## Protein abundance in 3-day-old Arabidopsis thaliana rof2 mutant seedlings grown at 22 °C (1 to 312 of 1564)

Whole seedlings of an Arabidopsis mutant lacking ROF2 (FKBP65) were grown for three days at 22 °C. ROF2 is a heat-inducible FK506-binding protein, a relative of ROF1, that can partner with ROF1 in complexes with HSP90. These unstressed plants are the control for heat treatment of the same mutant.

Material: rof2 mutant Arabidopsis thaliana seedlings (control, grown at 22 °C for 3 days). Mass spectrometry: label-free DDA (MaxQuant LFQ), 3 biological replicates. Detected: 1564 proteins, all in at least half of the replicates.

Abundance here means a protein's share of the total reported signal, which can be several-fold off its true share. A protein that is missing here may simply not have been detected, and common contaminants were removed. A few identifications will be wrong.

  12S seed storage protein CRC (CRC); 82000 ppm
  12S seed storage protein CRA1 (CRA1); 52000 ppm
  Ribulose bisphosphate carboxylase large chain (rbcL); 48000 ppm
  Ribulose bisphosphate carboxylase small subunit 3B, chloroplastic (RBCS-3B/RBCS-2B); 27000 ppm
  12S seed storage protein CRB (CRB); 17000 ppm
  Elongation factor 1-alpha 2 (A2/A4/A3/…); 16000 ppm
  Chaperonin 60 subunit beta 1, chloroplastic (CPN60B1); 9600 ppm
  Glyceraldehyde-3-phosphate dehydrogenase GAPC1, cytosolic (GAPC1); 9200 ppm
  Chaperonin 60 subunit alpha 1, chloroplastic (CPN60A1); 9100 ppm
  5-methyltetrahydropteroyltriglutamate--homocysteine methyltransferase 1 (MS1); 8700 ppm
  ATP synthase subunit beta, chloroplastic (atpB); 8500 ppm
  20 kDa chaperonin, chloroplastic (CPN20); 7500 ppm
  Ribulose bisphosphate carboxylase/oxygenase activase, chloroplastic (RCA); 6700 ppm
  Ribulose bisphosphate carboxylase small subunit 1A, chloroplastic (RBCS-1A); 6300 ppm
  2S seed storage protein 3 (AT2S3); 6000 ppm
  Heat shock 70 kDa protein 6, chloroplastic (HSP70-6); 5700 ppm
  Isocitrate lyase (ICL); 5600 ppm
  2S seed storage protein 4 (AT2S4); 5400 ppm
  Beta-glucosidase 23 (BGLU23); 5300 ppm
  Elongation factor 2 (LOS1); 5300 ppm
  Catalase-2 (CAT2); 5300 ppm
  Heat shock 70 kDa protein 1 (HSP70-1); 5200 ppm
  Phosphoglycerate kinase 1, chloroplastic (PGK1); 5200 ppm
  Large ribosomal subunit protein bL12cx (RPL12C/RPL12A); 4800 ppm
  Transketolase-1, chloroplastic (TKL-1); 4600 ppm
  Fructose-bisphosphate aldolase 2, chloroplastic (FBA2); 4500 ppm
  PYK10-binding protein 1 (PBP1); 4400 ppm
  Vicilin-like seed storage protein At3g22640 (PAP85); 4200 ppm
  Fructose-bisphosphate aldolase 6, cytosolic (FBA6); 4100 ppm
  Malate dehydrogenase 1, cytoplasmic (MDH1); 4100 ppm
  Oxygen-evolving enhancer protein 3-1, chloroplastic (PSBQ1); 4000 ppm
  Oxygen-evolving enhancer protein 1-2, chloroplastic (PSBO2); 4000 ppm
  Elongation factor Tu, chloroplastic (TUFA); 3900 ppm
  Inactive GDSL esterase/lipase-like protein 23 (GLL23); 3800 ppm
  Malate synthase (MLS); 3700 ppm
  Adenosylhomocysteinase 1 (SAHH1); 3700 ppm
  Glyceraldehyde-3-phosphate dehydrogenase GAPB, chloroplastic (GAPB); 3700 ppm
  ADP,ATP carrier protein 1, mitochondrial (AAC1); 3600 ppm
  Chaperone protein ClpC1, chloroplastic (CLPC1); 3600 ppm
  Jacalin-related lectin 34 (JAL34); 3600 ppm
  Protochlorophyllide reductase B, chloroplastic (PORB); 3400 ppm
  Actin-7 (ACT7); 3300 ppm
  Heat shock protein 90-5, chloroplastic (HSP90-5); 3300 ppm
  Heat shock protein 90-1 (HSP90-1); 3300 ppm
  ATP synthase subunit beta-2, mitochondrial (At5g08690/At5g08670/At5g08680); 3200 ppm
  Chlorophyll a-b binding protein CP26, chloroplastic (LHCB5); 3200 ppm
  Aconitate hydratase 3, mitochondrial (ACO3); 3200 ppm
  Tubulin alpha-4 chain (TUBA4/TUBA2); 3100 ppm
  12S seed storage protein CRD (CRD); 3100 ppm
  Thiohydroximate-O-sulfate sulfur/sulfate-lyase (nitrile-forming) NSP1 (NSP1); 3000 ppm
  Triosephosphate isomerase, cytosolic (CTIMC); 3000 ppm
  Heat shock protein 90-3 (HSP90-3); 2900 ppm
  Bifunctional enolase 2/transcriptional activator (ENO2); 2800 ppm
  Beta carbonic anhydrase 1, chloroplastic (BCA1); 2800 ppm
  Chaperonin CPN60, mitochondrial (CPN60); 2800 ppm
  Tubulin beta-3 chain (TUBB3/TUBB2); 2600 ppm
  Glutamine synthetase, chloroplastic/mitochondrial (GLN2); 2600 ppm
  Heat shock 70 kDa protein BIP2 (BIP2); 2500 ppm
  Photosystem II CP43 reaction center protein (psbC); 2500 ppm
  3-ketoacyl-CoA thiolase 2, peroxisomal (PED1); 2500 ppm
  Aspartate aminotransferase, mitochondrial (ASP1); 2400 ppm
  Chlorophyll a-b binding protein 3, chloroplastic (LHCB1.2/LHCB1.1/LHCB1.3); 2400 ppm
  Small ribosomal subunit protein eS4z (RPS4A/RPS4B); 2400 ppm
  Ubiquitin-ribosomal protein eS31x fusion protein (RPS27AC/RPS27AB/RPS27AA); 2300 ppm
  Small ribosomal subunit protein eS8z (RPS8A); 2300 ppm
  Glycine-rich RNA-binding protein 8 (RBG8); 2300 ppm
  Small ribosomal subunit protein uS3z (RPS3A); 2300 ppm
  Large ribosomal subunit protein uL4z (RPL4A); 2300 ppm
  Histone H4 (At1g07660); 2200 ppm
  Oxygen-evolving enhancer protein 2-1, chloroplastic (PSBP1); 2200 ppm
  Glycolate oxidase 2 (GLO2); 2200 ppm
  Large ribosomal subunit protein uL11y (RPL12B); 2100 ppm
  Catalase-3 (CAT3); 2100 ppm
  Large ribosomal subunit protein uL3z (ARP1); 2100 ppm
  Glyceraldehyde-3-phosphate dehydrogenase GAPA1, chloroplastic (GAPA1); 2100 ppm
  Eukaryotic initiation factor 4A-2 (TIF4A-2); 2100 ppm
  Glutathione S-transferase F8, chloroplastic (GSTF8); 2100 ppm
  Small ribosomal subunit protein uS2z (RPSaA); 2100 ppm
  Large ribosomal subunit protein uL30x (RPL7C); 2000 ppm
  Peroxisomal fatty acid beta-oxidation multifunctional protein MFP2 (MFP2); 2000 ppm
  Malate dehydrogenase 1, mitochondrial (At1g53240); 2000 ppm
  2-Cys peroxiredoxin BAS1, chloroplastic (BAS1); 2000 ppm
  L-ascorbate peroxidase 1, cytosolic (APX1); 2000 ppm
  14-3-3-like protein GF14 chi (GRF1); 2000 ppm
  Large ribosomal subunit protein uL10y (RPP0B); 2000 ppm
  Glutamate-1-semialdehyde 2,1-aminomutase 2, chloroplastic (GSA2); 2000 ppm
  Peroxiredoxin-2E, chloroplastic (PRXIIE); 2000 ppm
  V-type proton ATPase catalytic subunit A (VHA-A); 1900 ppm
  Fructose-bisphosphate aldolase 8, cytosolic (FBA8); 1900 ppm
  Polyprotein of EF-Ts, chloroplastic (PETs); 1900 ppm
  ATP synthase subunit alpha, mitochondrial (ATPA); 1900 ppm
  Large ribosomal subunit protein eL18x (RPL18C); 1900 ppm
  Probable elongation factor 1-gamma 2 (At1g57720); 1900 ppm
  Protein disulfide isomerase-like 1-1 (PDIL1-1); 1800 ppm
  Photosystem II CP47 reaction center protein (psbB); 1800 ppm
  RNA-binding protein CP29B, chloroplastic (CP29B); 1800 ppm
  Peptidyl-prolyl cis-trans isomerase CYP20-3, chloroplastic (CYP20-3); 1800 ppm
  Small ribosomal subunit protein uS5x (RPS2C); 1800 ppm
  Photosystem II 22 kDa protein, chloroplastic (PSBS); 1800 ppm
  Phosphoglycerate kinase 3, cytosolic (PGK3); 1800 ppm
  Calmodulin-5 (CAM5/CAM6/CAM7/…); 1800 ppm
  Cytochrome f (petA); 1800 ppm
  Large ribosomal subunit protein eL6y (RPL6B/RPL6C); 1800 ppm
  Large ribosomal subunit protein eL28z (RPL28A); 1700 ppm
  Small ribosomal subunit protein eS6y (RPS6B); 1700 ppm
  Small ribosomal subunit protein uS4z (RPS9B); 1700 ppm
  Photosystem II D2 protein (psbD); 1700 ppm
  Pyrophosphate-energized vacuolar membrane proton pump 1 (AVP1); 1700 ppm
  Small ribosomal subunit protein uS13z/uS13y/uS13x (RPS18A); 1600 ppm
  Small ribosomal subunit protein uS9x (RPS16C); 1600 ppm
  Elongation factor 1-delta 1 (At1g30230); 1600 ppm
  Porphobilinogen deaminase, chloroplastic (HEMC); 1600 ppm
  Small ribosomal subunit protein uS11y (RPS14B); 1600 ppm
  Aspartic proteinase A1 (APA1); 1500 ppm
  Large ribosomal subunit protein eL13z (RPL13B); 1500 ppm
  Ketol-acid reductoisomerase, chloroplastic (At3g58610); 1500 ppm
  AT4g23680/F9D16_150 (At4g23680); 1500 ppm
  TSA1-like protein (NAI2); 1500 ppm
  Large ribosomal subunit protein uL6z/uL6y (RPL9B); 1400 ppm
  Small ribosomal subunit protein uS10z/uS10x (RPS20A); 1400 ppm
  Cell division control protein 48 homolog A (CDC48A); 1400 ppm
  Defensin-like protein 192 (ATTI7); 1400 ppm
  Chlorophyll a-b binding protein, chloroplastic (Lhcb6); 1400 ppm
  Large ribosomal subunit protein uL5y/uL5x/uL5w (RPL11B/RPL11A); 1400 ppm
  Non-specific lipid-transfer protein 2 (LTP2); 1400 ppm, found in 2 of 3
  Beta-D-xylosidase 1 (BXL1); 1400 ppm
  Elongation factor 1-beta 2 (At5g19510); 1400 ppm
  Nucleoside diphosphate kinase 1 (NDK1); 1400 ppm
  Small ribosomal subunit protein uS15y (RPS13B); 1400 ppm
  Large ribosomal subunit protein uL23y (RPL23AB/RPL23AA); 1300 ppm
  Magnesium-chelatase subunit ChlI-1, chloroplastic (CHLI1); 1300 ppm
  Large ribosomal subunit protein P2y (RPP2B); 1300 ppm
  S-adenosylmethionine synthase 4 (METK4); 1300 ppm
  Vicilin-like seed storage protein At4g36700 (At4g36700); 1300 ppm
  Mitochondrial outer membrane protein porin 1 (VDAC1); 1300 ppm
  Small ribosomal subunit protein eS19x (RPS19C); 1300 ppm
  Mitochondrial phosphate carrier protein 3, mitochondrial (MPT3); 1300 ppm
  Ferredoxin-dependent glutamate synthase 1, chloroplastic/mitochondrial (GLU1); 1300 ppm
  14-3-3-like protein GF14 epsilon (GRF10); 1300 ppm
  Histone H2B.10 (At5g22880/At3g46030/At1g07790/…); 1300 ppm
  Clathrin heavy chain 2 (CHC2); 1300 ppm
  Elongation factor G, chloroplastic (CPEFG); 1300 ppm
  Monodehydroascorbate reductase, chloroplastic/mitochondrial (MDAR5); 1300 ppm
  Small ribosomal subunit protein uS7z (RPS5A); 1200 ppm
  Heat shock 70 kDa protein 10, mitochondrial (HSP70-10); 1200 ppm
  Large ribosomal subunit protein uL5c (RPL5); 1200 ppm
  Cytochrome b559 subunit alpha (psbE); 1200 ppm
  Endoplasmin homolog (HSP90-7); 1200 ppm
  Large ribosomal subunit protein eL22z (RPL22B); 1200 ppm
  ATPase 2, plasma membrane-type (AHA2); 1200 ppm
  V-type proton ATPase subunit B1 (VHA-B1/VHA-B3); 1200 ppm
  UTP--glucose-1-phosphate uridylyltransferase 1 (UGP1); 1200 ppm
  Phosphoenolpyruvate carboxykinase (ATP) 1 (PCK1); 1200 ppm
  Photosystem I reaction center subunit III, chloroplastic (PSAF); 1200 ppm
  Large ribosomal subunit protein uL2z (RPL8A); 1200 ppm
  Photosystem I reaction center subunit II-1, chloroplastic (psaD1/PSAD2); 1100 ppm
  Tripeptidyl-peptidase 2 (TPP2); 1100 ppm
  ATP synthase gamma chain 1, chloroplastic (ATPC1); 1100 ppm
  2S seed storage protein 1 (AT2S1); 1100 ppm
  14-3-3-like protein GF14 psi (GRF3); 1100 ppm
  Plasma membrane-associated cation-binding protein 1 (PCAP1); 1100 ppm
  Photosystem I P700 chlorophyll a apoprotein A2 (psaB); 1100 ppm
  Small ribosomal subunit protein eS26z (RPS26B); 1100 ppm
  Protein TIC110, chloroplastic (TIC110); 1100 ppm
  Large ribosomal subunit protein uL3c (RPL3A); 1100 ppm
  Monodehydroascorbate reductase 1, peroxisomal (MDAR1); 1100 ppm
  Peptidyl-prolyl cis-trans isomerase CYP18-3 (CYP18-3); 1100 ppm
  Peroxidase 12 (PER12); 1100 ppm
  Large ribosomal subunit protein uL18z (RPL5A); 1100 ppm
  Small ribosomal subunit protein bS1c (RPS1); 1100 ppm
  Serine hydroxymethyltransferase 1, mitochondrial (SHM1); 1100 ppm
  Geranylgeranyl diphosphate reductase, chloroplastic (CHLP); 1000 ppm
  T31J12.3 protein (At1g09310); 1000 ppm
  Major latex homologue type2 (MLP2); 1000 ppm
  alpha-D-xyloside xylohydrolase (TRG1); 1000 ppm
  Cytosolic isocitrate dehydrogenase [NADP] (CICDH); 1000 ppm
  Glutathione S-transferase U19 (GSTU19); 1000 ppm
  31 kDa ribonucleoprotein, chloroplastic (CP31A); 1000 ppm
  Large ribosomal subunit protein uL15c (RPL15); 1000 ppm
  Large ribosomal subunit protein uL24z (RPL26A); 1000 ppm
  Oxalate--CoA ligase (AAE3); 1000 ppm
  Cytosolic calcium-binding protein 2 (CCaP2); 1000 ppm
  Thioredoxin H3 (TRX3); 1000 ppm
  Small ribosomal subunit protein uS8z/uS8w (RPS15AA); 1000 ppm
  Oleosin 20.3 kDa (OL2); 1000 ppm
  Translationally-controlled tumor protein 1 (TCTP1); 1000 ppm
  Small ribosomal subunit protein eS25w (RPS25E/RPS25A); 1000 ppm
  GTP-binding nuclear protein Ran-1 (RAN1/RAN3/RAN2); 1000 ppm
  ATP synthase subunit delta, chloroplastic (ATPD); 990 ppm
  Calreticulin-1 (CRT1); 990 ppm
  Large ribosomal subunit protein uL1c (RPL1); 980 ppm
  Actin-2 (ACT2); 980 ppm
  UDP-arabinopyranose mutase 2 (RGP2); 980 ppm
  Aspartate aminotransferase, chloroplastic (ASP5); 970 ppm
  29 kDa ribonucleoprotein, chloroplastic (CP29A); 970 ppm
  Presequence protease 1, chloroplastic/mitochondrial (PREP1); 970 ppm
  Small ribosomal subunit protein RACK1z (RACK1A); 960 ppm
  Mitochondrial outer membrane protein porin 3 (VDAC3); 960 ppm
  Triosephosphate isomerase, chloroplastic (TIM); 950 ppm
  AT4G23670 protein (At4g23670); 940 ppm
  Small ribosomal subunit protein uS3c (rps3); 940 ppm
  Serine hydroxymethyltransferase 4 (SHM4); 940 ppm
  AT5g26280/T19G15_130 (At5g26280); 940 ppm
  Uncharacterized protein At2g37660, chloroplastic (At2g37660); 940 ppm
  Sedoheptulose-1,7-bisphosphatase, chloroplastic (At3g55800); 930 ppm
  Heat shock 70 kDa protein 4 (HSP70-4); 930 ppm
  Aminomethyltransferase, mitochondrial (GDCST); 930 ppm
  Oxygen-evolving enhancer protein 1-1, chloroplastic (PSBO1); 930 ppm
  At2g10940/F15K19.1 (At2g10940); 920 ppm
  ATP synthase subunit b, chloroplastic (atpF); 910 ppm
  Oleosin 21.2 kDa (At5g40420); 910 ppm
  Aquaporin PIP2-1 (PIP2-1); 910 ppm
  Peroxiredoxin Q, chloroplastic (PRXQ); 900 ppm
  Oxygen-evolving enhancer protein 3-2, chloroplastic (PSBQ2); 900 ppm
  Large ribosomal subunit protein uL4c (RPL4); 890 ppm
  Malate dehydrogenase, chloroplastic (At3g47520); 890 ppm
  Large ribosomal subunit protein uL14x/uL14z/uL14y (RPL23A); 880 ppm
  Uncharacterized protein At5g02240 (At5g02240); 880 ppm
  PLAT domain-containing protein 2 (PLAT2); 880 ppm
  Ribonuclease TUDOR 2 (TSN2); 870 ppm
  Peptidyl-prolyl cis-trans isomerase CYP18-4 (CYP18-4); 870 ppm
  Aspartate aminotransferase, cytoplasmic isozyme 1 (ASP2); 870 ppm
  Large ribosomal subunit protein uL16z (RPL10A/RPL10B); 870 ppm
  Small ribosomal subunit protein eS1y (RPS3AB); 870 ppm
  Photosystem II protein D1 (psbA); 860 ppm
  ATP-dependent zinc metalloprotease FTSH 5, chloroplastic (FTSH5); 850 ppm
  Trigger factor-like protein TIG, Chloroplastic (TIG); 840 ppm
  Large ribosomal subunit protein bL9c (RPL9); 840 ppm
  Small ribosomal subunit protein uS7cz/uS7cy (rps7-A); 840 ppm
  Glycoprotein membrane GPI-anchored (T22H22.25); 840 ppm
  Large ribosomal subunit protein uL29z (RPL35A); 830 ppm
  Eukaryotic aspartyl protease family protein (SAP1); 830 ppm
  Basic transcription factor 3 (BTF3); 830 ppm
  Formate dehydrogenase, chloroplastic/mitochondrial (FDH1); 830 ppm
  Chlorophyll a-b binding protein CP29.1, chloroplastic (LHCB4.1); 830 ppm
  Small ribosomal subunit protein eS12y (RPS12C); 830 ppm
  GDP-mannose 3,5-epimerase (At5g28840); 820 ppm
  Adenosine kinase 1 (ADK1); 820 ppm
  Large ribosomal subunit protein uL6c (RPL6); 810 ppm
  Glutamate--glyoxylate aminotransferase 1 (GGAT1); 810 ppm
  Small ribosomal subunit protein RACK1y (RACK1B); 810 ppm
  Alcohol dehydrogenase class-3 (ADH2); 810 ppm
  1-Cys peroxiredoxin PER1 (PER1); 800 ppm
  Large ribosomal subunit protein eL14y (RPL14B); 800 ppm
  Beta carbonic anhydrase 2, chloroplastic (BCA2); 800 ppm
  Photosystem I reaction center subunit XI, chloroplastic (PSAL); 790 ppm
  Large ribosomal subunit protein uL11c (RPL11); 790 ppm
  Small ribosomal subunit protein cS22 (PSRP2); 790 ppm
  DEAD-box ATP-dependent RNA helicase 3, chloroplastic (RH3); 770 ppm
  Enoyl-[acyl-carrier-protein] reductase [NADH], chloroplastic (MOD1); 770 ppm
  Ribosome-recycling factor, chloroplastic (RRF); 770 ppm
  Calnexin homolog 1 (CNX1); 770 ppm
  Heat shock 70 kDa protein 15 (HSP70-15); 760 ppm
  ATP-dependent zinc metalloprotease FTSH 2, chloroplastic (FTSH2); 750 ppm
  Probable elongation factor 1-gamma 1 (At1g09640); 750 ppm
  LL-diaminopimelate aminotransferase, chloroplastic (DAP); 750 ppm
  Leucine aminopeptidase 1 (LAP1); 750 ppm
  Fructose-bisphosphate aldolase 1, chloroplastic (FBA1); 740 ppm
  ADP,ATP carrier protein 2, mitochondrial (AAC2); 730 ppm
  Eukaryotic translation initiation factor 5A-2 (ELF5A-2); 720 ppm
  Aquaporin PIP2-7 (PIP2-7); 720 ppm
  Acyl-CoA-binding domain-containing protein 6 (ACBP6); 720 ppm
  Probable mitochondrial-processing peptidase subunit beta, mitochondrial (MPPbeta); 720 ppm
  Nucleoside diphosphate kinase III, chloroplastic/mitochondrial (NDPK3/NDK4); 720 ppm
  Large ribosomal subunit protein uL4y (RPL4D); 720 ppm
  Chlorophyll a-b binding protein CP29.2, chloroplastic (LHCB4.2); 720 ppm
  Small ribosomal subunit protein eS10z (RPS10A); 720 ppm
  Aspartate aminotransferase 3, chloroplastic (ASP3); 720 ppm
  Large ribosomal subunit protein uL30y (RPL7B); 710 ppm
  Pyridoxal 5'-phosphate synthase subunit PDX1.1 (PDX11); 710 ppm
  Large ribosomal subunit protein uL1z (RPL10AA); 710 ppm
  Photosystem I reaction center subunit IV A, chloroplastic (PSAE1); 710 ppm
  Dihydrolipoyl dehydrogenase 1, mitochondrial (LPD1); 710 ppm
  Chloroplast stem-loop binding protein of 41 kDa b, chloroplastic (CSP41B); 700 ppm
  Cytochrome b6-f complex iron-sulfur subunit, chloroplastic (petC); 700 ppm
  Large ribosomal subunit protein eL27x (RPL27C); 700 ppm
  Large ribosomal subunit protein P2z (RPP2A); 690 ppm
  Glycine-rich RNA-binding protein 7 (RBG7); 690 ppm
  Temperature-induced lipocalin-1 (TIL); 690 ppm
  Small ribosomal subunit protein uS5c (rps5); 690 ppm
  Superoxide dismutase [Fe] 1, chloroplastic (FSD1); 680 ppm
  Chlorophyll a-b binding protein 2.1, chloroplastic (LHCB2.1/LHCB2.2/LHCB2.4); 680 ppm
  Aspartic proteinase A3 (APA3); 670 ppm
  Aquaporin PIP1-2 (PIP1-2); 670 ppm
  Vicilin-like seed storage protein At2g28490 (At2g28490); 670 ppm
  Coproporphyrinogen-III oxidase 1, chloroplastic (CPX1); 660 ppm
  AT4g32260/F10M6_100 (PDE334); 660 ppm
  Large ribosomal subunit protein eL8y (RPL7AB); 650 ppm
  Methylenetetrahydrofolate reductase (NADH) 1 (MTHFR1); 650 ppm
  Photosystem I P700 chlorophyll a apoprotein A1 (psaA); 650 ppm
  L-ascorbate peroxidase 3 (APX3); 650 ppm
  RGG repeats nuclear RNA binding protein C (RGGC); 640 ppm
  Large ribosomal subunit protein eL20y (RPL18AB); 640 ppm
  Glutamate dehydrogenase 2 (GDH2); 640 ppm
  10 kDa chaperonin, mitochondrial (CPN10); 640 ppm
  11-beta-hydroxysteroid dehydrogenase 1B (HSD1); 640 ppm
  Jacalin-related lectin 4 (JAL4); 630 ppm
  Xylose isomerase (XYLA); 630 ppm
  Photosystem I reaction center subunit N, chloroplastic (PSAN); 620 ppm
  Germin-like protein subfamily 3 member 3 (GER3); 620 ppm
  Succinate--CoA ligase [ADP-forming] subunit beta, mitochondrial (At2g20420); 620 ppm
  Oil body-associated protein 2A (OBAP2A); 620 ppm
  Large ribosomal subunit protein eL15z (RPL15A/RPL15B); 610 ppm
  Large ribosomal subunit protein uL14c (rpl14); 610 ppm
  Chlorophyll a-b binding protein 4, chloroplastic (LHCA4); 600 ppm
  14-3-3-like protein GF14 omega (GRF2); 600 ppm
  Magnesium-protoporphyrin IX monomethyl ester [oxidative] cyclase, chloroplastic (CRD1); 600 ppm
  3-oxoacyl-[acyl-carrier-protein] synthase I, chloroplastic (KAS1); 600 ppm
  Glycine dehydrogenase (decarboxylating) 1, mitochondrial (GLDP1); 600 ppm
  Large ribosomal subunit protein eL32z (RPL32A); 590 ppm
  Small ribosomal subunit protein bS20c (RPS20); 590 ppm
  2-Cys peroxiredoxin BAS1-like, chloroplastic (At5g06290); 590 ppm

Cruciferins and 2S albumins from the seed sit near the top alongside Rubisco and chloroplast chaperonins. Isocitrate lyase and malate synthase are also abundant, showing that stored oil was still being mobilised.